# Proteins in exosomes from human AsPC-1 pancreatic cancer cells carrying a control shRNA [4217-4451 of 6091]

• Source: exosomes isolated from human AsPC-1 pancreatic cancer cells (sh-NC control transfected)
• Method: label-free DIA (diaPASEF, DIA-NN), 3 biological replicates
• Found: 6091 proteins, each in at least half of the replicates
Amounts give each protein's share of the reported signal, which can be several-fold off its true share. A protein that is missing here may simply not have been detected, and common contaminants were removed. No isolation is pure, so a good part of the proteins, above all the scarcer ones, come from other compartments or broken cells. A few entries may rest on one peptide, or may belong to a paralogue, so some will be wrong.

| Gene | Accession | Name | Abundance (ppm) |
| --- | --- | --- | --- |
| SPINT1 | O43278 | Kunitz-type protease inhibitor 1 | 20 |
| NUP50 | Q9UKX7 | Nuclear pore complex protein Nup50 | 20 |
| MED21 | Q13503 | Mediator of RNA polymerase II transcription subunit 21 | 20 |
| MRPL13 | Q9BYD1 | Large ribosomal subunit protein uL13m | 20 |
| RAB43 | Q86YS6 | Ras-related protein Rab-43 | 20 |
| NECAP2 | Q9NVZ3 | Adaptin ear-binding coat-associated protein 2 | 20 |
| Q6ZSR9 | Q6ZSR9 | Uncharacterized protein FLJ45252 | 20 |
| ST3GAL1 | Q11201 | CMP-N-acetylneuraminate-beta-galactosamide-alpha-2,3-sialyltransferase 1 | 20 |
| RABGAP1 | Q9Y3P9 | Rab GTPase-activating protein 1 | 20 |
| LIG3 | P49916 | DNA ligase 3 | 20 |
| PPP4R1 | Q8TF05 | Serine/threonine-protein phosphatase 4 regulatory subunit 1 | 20 |
| AXL | P30530 | Tyrosine-protein kinase receptor UFO | 20 |
| NOC3L | Q8WTT2 | Nucleolar complex protein 3 homolog | 20 |
| SGPL1 | O95470 | Sphingosine-1-phosphate lyase 1 | 20 |
| TKFC | Q3LXA3 | Triokinase/FMN cyclase | 20 |
| CSNK1G2 | P78368 | Casein kinase I isoform gamma-2 | 20 |
| SCLY | Q96I15 | Selenocysteine lyase | 20 |
| S100A12 | P80511 | Protein S100-A12 | 20 |
| MORC3 | Q14149 | MORC family CW-type zinc finger protein 3 | 20 |
| SLC25A13 | Q9UJS0 | Electrogenic aspartate/glutamate antiporter SLC25A13, mitochondrial | 20 |
| ATP8B1 | O43520 | Phospholipid-transporting ATPase IC | 20 |
| NHLRC3 | Q5JS37 | NHL repeat-containing protein 3 | 20 |
| ZFAND6 | Q6FIF0 | AN1-type zinc finger protein 6 | 20 |
| XYLT2 | Q9H1B5 | Xylosyltransferase 2 | 20 |
| ARFRP1 | Q13795 | ADP-ribosylation factor-related protein 1 | 20 |
| APOL2 | Q9BQE5 | Apolipoprotein L2 | 20 |
| USP25 | Q9UHP3 | Ubiquitin carboxyl-terminal hydrolase 25 | 20 |
| EGFL7 | Q9UHF1 | Epidermal growth factor-like protein 7 | 20 |
| ALG5 | Q9Y673 | Dolichyl-phosphate beta-glucosyltransferase | 20 |
| RSBN1L | Q6PCB5 | Lysine-specific demethylase RSBN1L | 20 |
| COX6B1 | P14854 | Cytochrome c oxidase subunit 6B1 | 20 |
| CAVIN2 | O95810 | Caveolae-associated protein 2 | 20 |
| PAPSS2 | O95340 | Bifunctional 3'-phosphoadenosine 5'-phosphosulfate synthase 2 | 20 |
| BCAS3 | Q9H6U6 | BCAS3 microtubule associated cell migration factor | 20 |
| RNF31 | Q96EP0 | E3 ubiquitin-protein ligase RNF31 | 20 |
| SDK1 | Q7Z5N4 | Protein sidekick-1 | 20 |
| CTTN | Q14247 | Src substrate cortactin | 20 |
| ADCY3 | O60266 | Adenylate cyclase type 3 | 20 |
| QRICH1 | Q2TAL8 | Transcriptional regulator QRICH1 | 20 |
| DCAF13 | Q9NV06 | DDB1- and CUL4-associated factor 13 | 20 |
| GPAA1 | O43292 | GPI-anchor transamidase component GPAA1 | 20 |
| NDUFA5 | Q16718 | NADH dehydrogenase [ubiquinone] 1 alpha subcomplex subunit 5 | 20 |
| ABHD10 | Q9NUJ1 | Palmitoyl-protein thioesterase ABHD10, mitochondrial | 20 |
| RAB20 | Q9NX57 | Ras-related protein Rab-20 | 20 |
| DOK1 | Q99704 | Docking protein 1 | 20 |
| CMSS1 | Q9BQ75 | Protein CMSS1 | 20 |
| GPATCH1 | Q9BRR8 | G patch domain-containing protein 1 | 20 |
| ICOSLG | O75144 | ICOS ligand | 20 |
| YEATS4 | O95619 | YEATS domain-containing protein 4 | 20 |
| ATP11C | Q8NB49 | Phospholipid-transporting ATPase IG | 20 |
| TMX2 | Q9Y320 | Thioredoxin-related transmembrane protein 2 | 20 |
| DPH1 | Q9BZG8 | 2-(3-amino-3-carboxypropyl)histidine synthase subunit 1 | 20 |
| CSNK1D | P48730 | Casein kinase I isoform delta | 20 |
| PTPRT | O14522 | Receptor-type tyrosine-protein phosphatase T | 20 |
| ATG9A | Q7Z3C6 | Autophagy-related protein 9A | 20 |
| NKIRAS2 | Q9NYR9 | NF-kappa-B inhibitor-interacting Ras-like protein 2 | 20 |
| DENR | O43583 | Density-regulated protein | 20 |
| HMOX1 | P09601 | Heme oxygenase 1 | 20 |
| UTP23 | Q9BRU9 | rRNA-processing protein UTP23 homolog | 20 |
| NSRP1 | Q9H0G5 | Nuclear speckle splicing regulatory protein 1 | 20 |
| IVNS1ABP | Q9Y6Y0 | Influenza virus NS1A-binding protein | 20 |
| KPNA4 | O00629 | Importin subunit alpha-3 | 20 |
| PCDHGC3 | Q9UN70 | Protocadherin gamma-C3 | 20 |
| ZC3H13 | Q5T200 | Zinc finger CCCH domain-containing protein 13 | 20 |
| ANTXR2 | P58335 | Anthrax toxin receptor 2 | 20 |
| SLC7A11 | Q9UPY5 | Cystine/glutamate transporter | 20 |
| XPO4 | Q9C0E2 | Exportin-4 | 20 |
| ADAM8 | P78325 | Disintegrin and metalloproteinase domain-containing protein 8 | 20 |
| NFATC2 | Q13469 | Nuclear factor of activated T-cells, cytoplasmic 2 | 20 |
| TOR1A | O14656 | Torsin-1A | 20 |
| CNOT6L | Q96LI5 | CCR4-NOT transcription complex subunit 6-like | 20 |
| FBXL20 | Q96IG2 | F-box/LRR-repeat protein 20 | 19 |
| GBF1 | Q92538 | Golgi-specific brefeldin A-resistance guanine nucleotide exchange factor 1 | 19 |
| VKORC1L1 | Q8N0U8 | Vitamin K epoxide reductase complex subunit 1-like protein 1 | 19 |
| ITGAE | P38570 | Integrin alpha-E | 19 |
| SEPHS1 | P49903 | Selenide, water dikinase 1 | 19 |
| TMED8 | Q6PL24 | Protein TMED8 | 19 |
| METRNL | Q641Q3 | Meteorin-like protein | 19 |
| DDHD2 | O94830 | Triacylglycerol hydrolase DDHD2 | 19 |
| PODXL | O00592 | Podocalyxin | 19 |
| RABGEF1 | Q9UJ41 | Rab5 GDP/GTP exchange factor | 19 |
| PAK4 | O96013 | Serine/threonine-protein kinase PAK 4 | 19 |
| HIKESHI | Q53FT3 | Protein Hikeshi | 19 |
| AP1S2 | P56377 | AP-1 complex subunit sigma-2 | 19 |
| PSD3 | Q9NYI0 | PH and SEC7 domain-containing protein 3 | 19 |
| TTC38 | Q5R3I4 | Tetratricopeptide repeat protein 38 | 19 |
| RBBP6 | Q7Z6E9 | E3 ubiquitin-protein ligase RBBP6 | 19 |
| SRFBP1 | Q8NEF9 | Serum response factor-binding protein 1 | 19 |
| COL2A1 | P02458 | Collagen alpha-1(II) chain | 19 |
| NUP188 | Q5SRE5 | Nucleoporin NUP188 | 19 |
| RBM27 | Q9P2N5 | RNA-binding protein 27 | 19 |
| DNMT3A | Q9Y6K1 | DNA (cytosine-5)-methyltransferase 3A | 19 |
| RCL1 | Q9Y2P8 | RNA 3'-terminal phosphate cyclase-like protein | 19 |
| ARHGAP26 | Q9UNA1 | Rho GTPase-activating protein 26 | 19 |
| GPCPD1 | Q9NPB8 | Glycerophosphocholine phosphodiesterase GPCPD1 | 19 |
| TLR6 | Q9Y2C9 | Toll-like receptor 6 | 19 |
| MSH2 | P43246 | DNA mismatch repair protein Msh2 | 19 |
| FLT4 | P35916 | Vascular endothelial growth factor receptor 3 | 19 |
| TRMT10C | Q7L0Y3 | tRNA methyltransferase 10 homolog C | 19 |
| SLC25A20 | O43772 | Mitochondrial carnitine/acylcarnitine carrier protein | 19 |
| AKR1B15 | C9JRZ8 | Aldo-keto reductase family 1 member B15 | 19 |
| COA7 | Q96BR5 | Cytochrome c oxidase assembly factor 7 | 19 |
| EZH2 | Q15910 | Histone-lysine N-methyltransferase EZH2 | 19 |
| INTS12 | Q96CB8 | Integrator complex subunit 12 | 19 |
| RANBP6 | O60518 | Ran-binding protein 6 | 19 |
| OGFR | Q9NZT2 | Opioid growth factor receptor | 19 |
| SHARPIN | Q9H0F6 | Sharpin | 19 |
| AAAS | Q9NRG9 | Aladin | 19 |
| PTGR3 | Q8N4Q0 | Prostaglandin reductase 3 | 19 |
| DUSP12 | Q9UNI6 | Dual specificity protein phosphatase 12 | 19 |
| ATXN10 | Q9UBB4 | Ataxin-10 | 19 |
| ATM | Q13315 | Serine-protein kinase ATM | 19 |
| MSRA | Q9UJ68 | Mitochondrial peptide methionine sulfoxide reductase | 19 |
| FGD3 | Q5JSP0 | FYVE, RhoGEF and PH domain-containing protein 3 | 19 |
| CD74 | P04233 | HLA class II histocompatibility antigen gamma chain | 19 |
| ARHGEF18 | Q6ZSZ5 | Rho guanine nucleotide exchange factor 18 | 19 |
| ARSB | P15848 | Arylsulfatase B | 19 |
| CMIP | Q8IY22 | C-Maf-inducing protein | 19 |
| ISG20L2 | Q9H9L3 | Interferon-stimulated 20 kDa exonuclease-like 2 | 19 |
| SPR | P35270 | Sepiapterin reductase | 19 |
| MUC3B | Q9H195 | Mucin-3B | 19 |
| TARS2 | Q9BW92 | Threonine--tRNA ligase, mitochondrial | 19 |
| MORF4L1 | B3KTM8 | Mortality factor 4 like 1 | 19 |
| RBM24 | Q9BX46 | RNA-binding protein 24 | 19 |
| CALCOCO1 | Q9P1Z2 | Calcium-binding and coiled-coil domain-containing protein 1 | 19 |
| COL12A1 | Q99715 | Collagen alpha-1(XII) chain | 19 |
| ZFP91 | Q96JP5 | E3 ubiquitin-protein ligase ZFP91 | 19 |
| EEF1AKMT2 | Q5JPI9 | EEF1A lysine methyltransferase 2 | 19 |
| MROH1 | Q8NDA8 | Maestro heat-like repeat-containing protein family member 1 | 19 |
| PPM1L | Q5SGD2 | Protein phosphatase 1L | 19 |
| TMEM9B | Q9NQ34 | Transmembrane protein 9B | 19 |
| FUCA2 | Q9BTY2 | Plasma alpha-L-fucosidase | 19 |
| PLRG1 | O43660 | Pleiotropic regulator 1 | 19 |
| TPM2 | A7XZE4 | Tropomyosin beta chain | 19 |
| ELAC2 | Q9BQ52 | Zinc phosphodiesterase ELAC protein 2 | 19 |
| CHAF1B | Q13112 | Chromatin assembly factor 1 subunit B | 19 |
| ELMO3 | Q96BJ8 | Engulfment and cell motility protein 3 | 19 |
| DESI1 | Q6ICB0 | Desumoylating isopeptidase 1 | 19 |
| PKP4 | Q99569 | Plakophilin-4 | 19 |
| TBC1D17 | Q9HA65 | TBC1 domain family member 17 | 19 |
| FAT1 | Q14517 | Protocadherin Fat 1 | 19 |
| DGLUCY | Q7Z3D6 | D-glutamate cyclase, mitochondrial | 19 |
| POLDIP2 | Q9Y2S7 | Polymerase delta-interacting protein 2 | 19 |
| UBQLN1 | Q9UMX0 | Ubiquilin-1 | 19 |
| CHRAC1 | Q9NRG0 | Chromatin accessibility complex protein 1 | 19 |
| APOBR | Q0VD83 | Apolipoprotein B receptor | 19 |
| PEX5 | P50542 | Peroxisomal targeting signal 1 receptor | 19 |
| HLA-G | P17693 | HLA class I histocompatibility antigen, alpha chain G | 19 |
| CBLN4 | Q9NTU7 | Cerebellin-4 | 19 |
| GPR108 | Q9NPR9 | Protein GPR108 | 19 |
| SMAD4 | Q13485 | Mothers against decapentaplegic homolog 4 | 19 |
| RIDA | P52758 | 2-iminobutanoate/2-iminopropanoate deaminase | 19 |
| PIK3CB | P42338 | Phosphatidylinositol 4,5-bisphosphate 3-kinase catalytic subunit beta isoform | 19 |
| TFB2M | Q9H5Q4 | Dimethyladenosine transferase 2, mitochondrial | 19 |
| CPNE5 | Q9HCH3 | Copine-5 | 19 |
| SUN2 | Q9UH99 | SUN domain-containing protein 2 | 19 |
| DHRS4 | Q9BTZ2 | Dehydrogenase/reductase SDR family member 4 | 19 |
| RIOK2 | Q9BVS4 | Serine/threonine-protein kinase RIO2 | 19 |
| NDUFS2 | O75306 | NADH dehydrogenase [ubiquinone] iron-sulfur protein 2, mitochondrial | 19 |
| GNPDA2 | Q8TDQ7 | Glucosamine-6-phosphate deaminase 2 | 19 |
| DDX51 | Q8N8A6 | ATP-dependent RNA helicase DDX51 | 19 |
| CYB5R1 | Q9UHQ9 | NADH-cytochrome b5 reductase 1 | 19 |
| RMDN1 | Q96DB5 | Regulator of microtubule dynamics protein 1 | 19 |
| RASGRP2 | Q7LDG7 | RAS guanyl-releasing protein 2 | 19 |
| NUDT2 | P50583 | Bis(5'-nucleosyl)-tetraphosphatase [asymmetrical] | 19 |
| TLK1 | Q9UKI8 | Serine/threonine-protein kinase tousled-like 1 | 19 |
| SPTLC1 | O15269 | Serine palmitoyltransferase 1 | 19 |
| GPC1 | P35052 | Glypican-1 | 19 |
| TRAPPC9 | Q96Q05 | Trafficking protein particle complex subunit 9 | 19 |
| UBE2C | O00762 | Ubiquitin-conjugating enzyme E2 C | 19 |
| RDH11 | Q8TC12 | Retinol dehydrogenase 11 | 19 |
| BET1 | O15155 | BET1 homolog | 19 |
| TANK | Q92844 | TRAF family member-associated NF-kappa-B activator | 18 |
| SLC35B2 | Q8TB61 | Adenosine 3'-phospho 5'-phosphosulfate transporter 1 | 18 |
| DDX59 | Q5T1V6 | Probable ATP-dependent RNA helicase DDX59 | 18 |
| MTMR12 | Q9C0I1 | Myotubularin-related protein 12 | 18 |
| FRY | Q5TBA9 | Protein furry homolog | 18 |
| HIBCH | Q6NVY1 | 3-hydroxyisobutyryl-CoA hydrolase, mitochondrial | 18 |
| RAP2A | P10114 | Ras-related protein Rap-2a | 18 |
| UTP14A | Q9BVJ6 | U3 small nucleolar RNA-associated protein 14 homolog A | 18 |
| FIBP | O43427 | Acidic fibroblast growth factor intracellular-binding protein | 18 |
| ANKRD52 | Q8NB46 | Serine/threonine-protein phosphatase 6 regulatory ankyrin repeat subunit C | 18 |
| TRAPPC2 | P0DI81 | Trafficking protein particle complex subunit 2 | 18 |
| RAB29 | O14966 | Ras-related protein Rab-7L1 | 18 |
| LRRC8A | Q8IWT6 | Volume-regulated anion channel subunit LRRC8A | 18 |
| LLGL2 | Q6P1M3 | LLGL scribble cell polarity complex component 2 | 18 |
| RXRB | P28702 | Retinoic acid receptor RXR-beta | 18 |
| MADD | Q8WXG6 | MAP kinase-activating death domain protein | 18 |
| COMMD8 | Q9NX08 | COMM domain-containing protein 8 | 18 |
| HELZ2 | Q9BYK8 | 3'-5' exoribonuclease HELZ2 | 18 |
| VPS50 | Q96JG6 | Syndetin | 18 |
| THG1L | Q9NWX6 | Probable tRNA(His) guanylyltransferase | 18 |
| IRS2 | Q9Y4H2 | Insulin receptor substrate 2 | 18 |
| MIEN1 | Q9BRT3 | Migration and invasion enhancer 1 | 18 |
| HARS2 | P49590 | Histidine--tRNA ligase, mitochondrial | 18 |
| ASCC1 | A0A5F9ZH79 | Activating signal cointegrator 1 complex subunit 1 | 18 |
| OPTN | Q96CV9 | Optineurin | 18 |
| SGK3 | Q96BR1 | Serine/threonine-protein kinase Sgk3 | 18 |
| TSC1 | Q92574 | Hamartin | 18 |
| KCTD5 | Q9NXV2 | BTB/POZ domain-containing protein KCTD5 | 18 |
| ENOPH1 | Q9UHY7 | Enolase-phosphatase E1 | 18 |
| TRIP4 | Q15650 | Activating signal cointegrator 1 | 18 |
| C12orf42 | Q96LP6 | Uncharacterized protein C12orf42 | 18 |
| MED19 | A0JLT2 | Mediator of RNA polymerase II transcription subunit 19 | 18 |
| NELFB | Q8WX92 | Negative elongation factor B | 18 |
| INTS7 | Q9NVH2 | Integrator complex subunit 7 | 18 |
| GTF2H3 | Q13889 | General transcription factor IIH subunit 3 | 18 |
| SUMO3 | P55854 | Small ubiquitin-related modifier 3 | 18 |
| ATAD2 | Q6PL18 | ATPase family AAA domain-containing protein 2 | 18 |
| KIF2C | Q99661 | Kinesin-like protein KIF2C | 18 |
| ABCD1 | P33897 | ATP-binding cassette sub-family D member 1 | 18 |
| MED27 | Q6P2C8 | Mediator of RNA polymerase II transcription subunit 27 | 18 |
| TAX1BP3 | O14907 | Tax1-binding protein 3 | 18 |
| FAM83H | Q6ZRV2 | Protein FAM83H | 18 |
| LY86 | O95711 | Lymphocyte antigen 86 | 18 |
| SEZ6L2 | A0A087WYL5 | Seizure related 6 homolog like 2 | 18 |
| WTAP | Q15007 | Pre-mRNA-splicing regulator WTAP | 18 |
| ZNF652 | Q9Y2D9 | Zinc finger protein 652 | 18 |
| ZFAND5 | O76080 | AN1-type zinc finger protein 5 | 18 |
| CTU2 | Q2VPK5 | Cytoplasmic tRNA 2-thiolation protein 2 | 18 |
| COX7B | P24311 | Cytochrome c oxidase subunit 7B, mitochondrial | 18 |
| PSD4 | Q8NDX1 | PH and SEC7 domain-containing protein 4 | 18 |
| NPTXR | O95502 | Neuronal pentraxin receptor | 18 |
| NAA25 | Q14CX7 | N-alpha-acetyltransferase 25, NatB auxiliary subunit | 18 |
| KAT7 | O95251 | Histone acetyltransferase KAT7 | 18 |
| POP7 | O75817 | Ribonuclease P protein subunit p20 | 18 |
| APPL2 | Q8NEU8 | DCC-interacting protein 13-beta | 18 |
| RNASE4 | P34096 | Ribonuclease 4 | 18 |
| FNBP1L | Q5T0N5 | Formin-binding protein 1-like | 18 |
| NKRF | O15226 | NF-kappa-B-repressing factor | 18 |
| GNAI1 | P63096 | Guanine nucleotide-binding protein G(i) subunit alpha-1 | 18 |
| NUP133 | Q8WUM0 | Nuclear pore complex protein Nup133 | 18 |
| USP48 | Q86UV5 | Ubiquitin carboxyl-terminal hydrolase 48 | 18 |
| PYM1 | Q9BRP8 | Partner of Y14 and mago | 18 |
| NR3C1 | P04150 | Glucocorticoid receptor | 18 |